## XPNPEP1 Xaa-Pro aminopeptidase 1 in Homo sapiens [Q9NQW7] (entries 1 to 253 of 1012)

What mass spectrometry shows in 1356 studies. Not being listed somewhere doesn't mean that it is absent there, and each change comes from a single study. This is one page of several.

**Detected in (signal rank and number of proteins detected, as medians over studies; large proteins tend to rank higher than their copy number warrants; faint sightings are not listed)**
• K029A cells: #130 of 6600 (1 study)
• choroid plexus organoids: #280 of 6300 (1 study)
• Mast97 cells: #370 of 8700 (1 study)
• KCNR cells: #370 of 8700 (1 study)
• MAST109 cells: #370 of 8700 (1 study)
• retinal pigment epithelium: #340 of 7100 (1 study)
• iPSC-derived astrocytes (Homo sapiens with JC polyomavirus): #370 of 7600 (1 study)
• KM12L4a cells: #320 of 5600 (1 study)
• osteoblasts: #360 of 7100 (1 study)
• jejunal enterocytes: #350 of 6200 (1 study)
• THP-1 macrophages (Homo sapiens with Vaccinia virus): #380 of 7200 (1 study)
• placenta barrier model: #390 of 7000 (1 study)
• iPSC-derived retinal pigment epithelium: #430 of 7600 (1 study)
• RC-K8 cells: #450 of 7800 (1 study)
• head and neck squamous cell carcinoma tumor: #510 of 9200 (1 study)
• low-grade serous ovarian cancer cells: #320 of 3400 (1 study)
• differentiated neural progenitor cells: #430 of 5900 (1 study)
• jejunal mucosa: #450 of 6400 (1 study)
• exocrine pancreas: #440 of 5800 (2 studies, 390 to 490)
• intestinal epithelial cell monolayers: #430 of 5500 (1 study)
• PSN1 cells: #550 of 8900 (1 study)
• SaOS-2 cells: #510 of 7000 (1 study)
• intestinal organoid monolayers (Homo sapiens with microbial community): #500 of 6300 (1 study)
• testis: #390 of 3900 (2 studies, 370 to 410)
• urothelial cells (Homo sapiens with BK polyomavirus): #550 of 7500 (1 study)
• OCI-Ly1 cells: #580 of 7900 (1 study)
• urothelial cells: #570 of 7500 (1 study)
• SNU-423 cells: #540 of 6600 (1 study)
• renal proximal tubular epithelial cells: #590 of 7500 (1 study)
• MRC-5 cells (Homo sapiens with Simian adenovirus Y25 with Severe acute respiratory syndrome coronavirus 2): #530 of 5900 (1 study)
• cortical organoids: #480 of 4900 (4 studies, 460 to 780)
• pancreatic stellate cells: #460 of 4200 (1 study)
• renal proximal tubular epithelial cells (Homo sapiens with BK polyomavirus): #620 of 7500 (1 study)
• pancreas: #360 of 2600 (7 studies, 120 to 1500)
• osteosarcoma cells: #610 of 7100 (1 study)
• cancer-associated fibroblasts: #590 of 6700 (2 studies, 540 to 650)
• giant cell tumor of bone cells: #620 of 7000 (1 study)
• iPSC-derived midbrain progenitor cells: #600 of 6700 (1 study)
• cervical squamous cell carcinoma cells: #600 of 6300 (1 study)
• hippocampal graft (Homo sapiens with Mus musculus): #670 of 7600 (1 study)
• Kasumi-1 cells: #520 of 4500 (3 studies, 390 to 1000)
• enteroids: #620 of 6300 (1 study)
• TEX cells: #640 of 6800 (1 study)
• LS180 cells: #820 of 11000 (1 study)
• iPSC-derived neuronal cells: #690 of 7600 (1 study)
• nasal mucosa: #500 of 4000 (1 study)
• SW1463 cells: #730 of 8600 (1 study)
• stem cell-derived cardiomyocyte aggregates: #500 of 4000 (1 study)
• kidney tubular epithelial cells: #770 of 9200 (1 study)
• midbrain organoids: #540 of 4400 (2 studies, 520 to 550)
• hTERT RPE-1 cells: #690 of 7100 (3 studies, 660 to 810)
• OPM-2 cells: #740 of 8100 (1 study)
• UPMM2 cells: #450 of 3000 (1 study)
• cultured breast cell line: #700 of 6900 (1 study)
• U1 cells (Homo sapiens with Human immunodeficiency virus 1): #670 of 6400 (1 study)
• lentoid bodies: #790 of 8700 (1 study)
• iPSC-derived myoblasts: #640 of 5700 (1 study)
• NCI-H929 cells: #790 of 8500 (1 study)
• OCI-AML5 cells: #670 of 5900 (1 study)
• mammary epithelial and breast cancer cell lines: #570 of 4300 (1 study)
• mesangial cells: #730 of 6800 (1 study)
• patient-derived tumoroids: #720 of 6600 (1 study)
• pancreatic duct-like organoids: #640 of 5200 (2 studies, 620 to 650)
• dental pulp stem cells: #590 of 4400 (1 study)
• COR-L24 cells: #830 of 8500 (1 study)
• T2 cells: #620 of 4700 (1 study)
• organotypic epidermis: #750 of 6700 (1 study)
• SKM-1 cells: #710 of 6000 (1 study)
• SCaBER cells: #680 of 5400 (1 study)
• HFFF-TERT fibroblasts (Homo sapiens with Human betaherpesvirus 5): #770 of 7000 (2 studies, 560 to 990)
• LM3 cells: #680 of 5300 (1 study)
• PL-21 cells: #710 of 5700 (1 study)
• induced neurons: #730 of 5900 (5 studies, 260 to 840)
• platelets: #530 of 3100 (7 studies, 410 to 1200)
• SNU-C5 cells (Homo sapiens with Escherichia coli): #920 of 9100 (1 study)
• AsPC-1 cells: #610 of 4000 (3 studies, 500 to 1100)
• SK-MEL-239 cells: #660 of 4700 (1 study)
• fibroblasts (Homo sapiens with human cytomegalovirus): #790 of 6600 (1 study)
• luminal progenitor cells: #750 of 5800 (1 study)
• HMy2.C1R cells: #860 of 7700 (1 study)
• Caco-2 cells (Homo sapiens with Severe acute respiratory syndrome coronavirus 2): #700 of 5100 (4 studies, 600 to 900)
• NB1 cells: #910 of 8300 (2 studies, 720 to 1100)
• fibroblasts (Homo sapiens with Murine respirovirus): #860 of 7300 (1 study)
• bronchial epithelial cells (Homo sapiens with Severe acute respiratory syndrome-related coronavirus): #740 of 5400 (1 study)
• Jurkat cells: #760 of 5600 (19 studies, middle half 600 to 980)
• olfactory mucosa: #590 of 3300 (1 study)
• articular chondrocytes: #870 of 7200 (1 study)
• SNU-C5 cells: #910 of 8000 (1 study)
• BT-549 cells: #860 of 7000 (3 studies, 700 to 1200)
• LOUCY cells: #620 of 3600 (1 study)
• iPSC-derived cortical neurons: #760 of 5500 (2 studies, 380 to 1100)
• HFFF-TERT fibroblasts: #860 of 6900 (2 studies, 770 to 950)
• GP2d cells: #820 of 6200 (1 study)
• HK-2 cells (Homo sapiens with Severe acute respiratory syndrome coronavirus 2): #690 of 4300 (1 study)
• Ewing sarcoma xenograft tumors (Homo sapiens with Mus musculus): #790 of 5600 (1 study)
• bronchial epithelial cells (Homo sapiens with Severe acute respiratory syndrome coronavirus 2): #770 of 5400 (1 study)
• OV81.2 cells: #900 of 7200 (1 study)
• SET-2 cells: #820 of 5900 (1 study)
• Ramos cells: #710 of 4500 (5 studies, 670 to 1300)
• Mono-Mac-6 cells: #820 of 6000 (1 study)
• HFFF-TERT fibroblasts (Homo sapiens with Vaccinia virus): #890 of 6900 (2 studies, 770 to 1000)
• NB4 cells: #750 of 4900 (2 studies, 470 to 1000)
• SiHa cells (Homo sapiens with Human papillomavirus type 16): #670 of 3900 (1 study)
• tumor: #840 of 6200 (1 study)
• HCCLM3 cells: #820 of 5800 (1 study)
• SNU-387 cells: #860 of 6300 (2 studies, 420 to 1300)
• brain microvascular endothelial cells: #760 of 4900 (5 studies, 660 to 1100)
• THP-1 cells (Homo sapiens with Semliki Forest virus): #760 of 4900 (1 study)
• HEL92.1.7 cells: #830 of 5800 (1 study)
• MNT-1 cells: #830 of 5800 (2 studies, 560 to 1100)
• ME-1 cells: #830 of 5800 (1 study)
• synovial fibroblasts: #850 of 6000 (1 study)
• premotor cortex: #670 of 3700 (1 study)
• small intestine epithelium: #330 of 890 (1 study)
• blood platelets: #560 of 2600 (4 studies, 450 to 660)
• prostate tumor orthograft (Homo sapiens with Mus musculus): #600 of 3000 (1 study)
• upper respiratory tract swabs (Homo sapiens with Severe acute respiratory syndrome coronavirus 2): #380 of 1200 (1 study)
• cerebral cortex: #820 of 5500 (5 studies, 540 to 1600)
• KM12SM cells: #910 of 6700 (1 study)
• CD34+ hematopoietic stem/progenitor cells: #930 of 7000 (1 study)
• OCI-AML2 cells: #810 of 5200 (2 studies, 710 to 900)
• JeKo-1 cells: #830 of 5500 (1 study)
• A549 cells (Homo sapiens with Simian adenovirus Y25 with Severe acute respiratory syndrome coronavirus 2): #900 of 6400 (1 study)
• NALM-6 cells: #1000 of 8100 (1 study)
• 92-1 cells: #610 of 2900 (1 study)
• exocrine pancreas parenchyma: #560 of 2500 (1 study)
• MM6 cells: #870 of 5900 (1 study)
• RD cells: #1000 of 7700 (2 studies, 870 to 1100)
• jejunal enteroids: #930 of 6700 (1 study)
• prefrontal cortex: #810 of 5100 (2 studies, 580 to 1000)
• KG-1a cells: #880 of 6000 (1 study)
• iPSC-derived neural cells: #1000 of 8300 (1 study)
• trophoblast stem cells: #830 of 5200 (2 studies, 470 to 1200)
• lung microvascular endothelial cells: #780 of 4600 (1 study)
• endothelial cells: #760 of 4300 (1 study)
• HEK293 Flp-In cells: #1100 of 8400 (1 study)
• A549-hACE2 cells (Homo sapiens with Severe acute respiratory syndrome coronavirus 2): #940 of 6700 (1 study)
• mature monocyte-derived dendritic cells: #710 of 3800 (1 study)
• cartilage chondrocytes: #640 of 3100 (1 study)
• MOLT-16 cells: #670 of 3400 (1 study)
• colon cancer cells: #910 of 6100 (1 study)
• tear fluid: #600 of 2700 (6 studies, 240 to 1100)
• pancreatic cancer cell lines: #690 of 3500 (1 study)
• iPSC-derived macrophages: #780 of 4500 (4 studies, 300 to 1000)
• retina: #750 of 4100 (2 studies, 480 to 1000)
• EGI-1 cells: #890 of 5800 (1 study)
• A673 cells: #900 of 5900 (2 studies, 670 to 1100)
• A549-hACE2 cells: #960 of 6700 (1 study)
• kidney tubulointerstitium: #970 of 6800 (1 study)
• iPSC-derived endothelial cells: #970 of 6700 (1 study)
• SIG-M5 cells: #900 of 5800 (1 study)
• Caco-2 cells: #830 of 4900 (6 studies, 550 to 1900)
• KM12 cells: #880 of 5500 (2 studies, 640 to 1100)
• BJ fibroblasts: #590 of 2500 (1 study)
• UPMM3 cells: #680 of 3200 (1 study)
• cancer cell lines: #990 of 6900 (2 studies, 860 to 1100)
• Burkitt lymphoma tumor: #830 of 4900 (1 study)
• carotid artery: #560 of 2200 (1 study)
• HFFF2 cells (Homo sapiens with Human betaherpesvirus 5): #1000 of 6800 (1 study)
• colon mucosa: #740 of 3700 (4 studies, 670 to 1200)
• mesenchymal stem cells: #960 of 6300 (3 studies, 740 to 1000)
• OKF6/TERT1 cells: #780 of 4100 (1 study)
• glioma stem cells: #1000 of 7000 (3 studies)
• SH-SY5Y cells: #1000 of 7100 (16 studies, middle half 720 to 1300)
• iPSC-derived neurons: #1000 of 6800 (6 studies, 760 to 2300)
• LNCaP cells: #950 of 6000 (7 studies, 460 to 1200)
• QBI-293 cells: #1000 of 7000 (1 study)
• dermal lymphatic endothelial cells: #850 of 4600 (1 study)
• ocular surface: #500 of 1600 (1 study)
• LS1034 cells: #1100 of 7900 (1 study)
• peripheral blood mononuclear cells: #960 of 5900 (5 studies, 470 to 1600)
• NCI-H1568 cells: #1100 of 7200 (1 study)
• CHME3 cells: #770 of 3800 (1 study)
• T-ALL cells: #1100 of 7500 (1 study)
• internal thoracic artery endothelial cells: #700 of 3000 (1 study)
• colon organoids: #740 of 3300 (3 studies, 500 to 1500)
• pancreatic neuroendocrine neoplasm: #1100 of 7000 (1 study)
• LNCaP AI cells: #1000 of 6700 (1 study)
• aortic endothelial cells: #1000 of 6100 (2 studies, 650 to 1300)
• cardiac organoids: #920 of 5200 (2 studies, 620 to 1200)
• monocyte-derived mature dendritic cells: #800 of 3900 (1 study)
• pleura: #960 of 5500 (1 study)
• SK-MEL-28 cells: #1300 of 11000 (1 study)
• HFFF2 cells: #1000 of 6700 (1 study)
• 3D bone model: #740 of 3300 (1 study)
• ileum: #770 of 3500 (1 study)
• iPSC-derived midbrain dopaminergic neurons: #1100 of 6800 (2 studies, 680 to 1400)
• bone marrow mesenchymal stem cells: #820 of 4000 (3 studies, 580 to 1200)
• UPMD2 cells: #730 of 3200 (1 study)
• UM-UC-3 cells: #840 of 4100 (2 studies, 760 to 910)
• PLB-985 cells: #1000 of 5900 (1 study)
• dermal microvascular endothelial cells: #1100 of 6700 (2 studies, 640 to 1500)
• CFPAC-1 cells: #610 of 2200 (2 studies, 590 to 630)
• U937 cells: #960 of 5400 (6 studies, 590 to 1300)
• tumor interstitial fluid: #620 of 2200 (1 study)
• BJ-5ta cells: #1100 of 6400 (1 study)
• leukemic stem/progenitor cells: #1200 of 7800 (1 study)
• lung adenocarcinoma cells: #1100 of 7100 (2 studies, 1000 to 1200)
• THP-1 macrophages: #910 of 4800 (9 studies, middle half 630 to 1100)
• cerebral organoids: #1000 of 5700 (8 studies, middle half 810 to 1100)
• coronary artery smooth muscle cells: #800 of 3600 (2 studies, 760 to 840)
• lung endothelial cells: #1200 of 8500 (1 study)
• pericytes: #1100 of 6500 (1 study)
• liver endothelial cells: #1200 of 8400 (1 study)
• Flp-In 293 cells: #1200 of 7700 (1 study)
• Calu-3 cells (Homo sapiens with Severe acute respiratory syndrome coronavirus 2): #1100 of 7400 (4 studies, 730 to 1300)
• pancreatic stroma: #600 of 2000 (1 study)
• SKOV3-IP1 cells: #1100 of 6300 (1 study)
• AGS cells: #970 of 5300 (3 studies, 880 to 1200)
• bone marrow mesenchymal stromal cells: #940 of 4800 (2 studies, 680 to 1200)
• HPAF-II cells: #830 of 3800 (2 studies, 740 to 930)
• medulloblastoma: #1200 of 7700 (2 studies, 910 to 1500)
• SK-N-SH cells (Homo sapiens with Severe acute respiratory syndrome coronavirus 2): #920 of 4600 (1 study)
• gastric cancer cell lines: #1200 of 7500 (1 study)
• MDA-MB-415 cells: #860 of 4000 (1 study)
• MV4-11 cells: #1100 of 6300 (6 studies, 840 to 2000)
• TT cells: #1200 of 8100 (1 study)
• EOL-1 cells: #1000 of 5900 (1 study)
• pancreatic islets: #930 of 4700 (3 studies, 270 to 1100)
• blood outgrowth endothelial cells: #1200 of 8300 (1 study)
• HCT116 cells: #1000 of 5300 (33 studies, middle half 800 to 1200)
• H4 cells: #980 of 5100 (1 study)
• cholangiocytes: #1200 of 7500 (1 study)
• synovial membrane: #1100 of 7000 (1 study)
• low-grade serous ovarian carcinoma cell lines: #1000 of 5500 (1 study)
• LP-1 cells: #1200 of 8100 (1 study)
• granulosa cells: #870 of 4000 (4 studies, 660 to 1000)
• pancreatic tumor: #980 of 5100 (4 studies, 810 to 1400)
• KM12C cells: #1100 of 6800 (1 study)
• ovarian tumor: #1200 of 7300 (3 studies, 870 to 2200)
• CD4+CCR6+ T cells: #980 of 5000 (1 study)
• kidney endothelial cells: #1300 of 8500 (1 study)
• iPSC-derived microglia: #960 of 4800 (4 studies, 760 to 1400)
• liver spheroids: #1100 of 5900 (1 study)
• AML blasts: #1100 of 5800 (2 studies, 1000 to 1100)
• RKO cells: #1000 of 5600 (8 studies, middle half 890 to 1200)
• nasal epithelium ALI culture (Homo sapiens with Severe acute respiratory syndrome coronavirus 2): #910 of 4300 (1 study)
• C3A cells: #820 of 3400 (1 study)
• UT-7 cells: #1100 of 5900 (1 study)
• lymphoma cell lines: #1300 of 9100 (1 study)
• HaCaT cells (Homo sapiens with Human alphaherpesvirus 1): #1100 of 5800 (1 study)
• mature monocyte-derived dendritic cells (Homo sapiens with human herpesvirus 2): #870 of 3800 (1 study)
• nasal epithelium ALI culture: #920 of 4300 (1 study)
• ML-2 cells: #1100 of 5800 (1 study)
• brain endothelial cells: #1300 of 8500 (1 study)
• PEER cells: #820 of 3400 (1 study)
• RS4;11 cells: #1100 of 5800 (1 study)
• macrophages: #850 of 3600 (2 studies, 720 to 980)
• mobilized peripheral blood CD34+ cells: #1300 of 8300 (1 study)
• Ishikawa cells: #1000 of 5400 (2 studies, 1000 to 1100)
• AML cells: #1100 of 5800 (4 studies, 820 to 2500)
• ovarian clear cell carcinoma cells: #1100 of 6100 (1 study)
• heart left ventricle: #790 of 3100 (5 studies, 600 to 1100)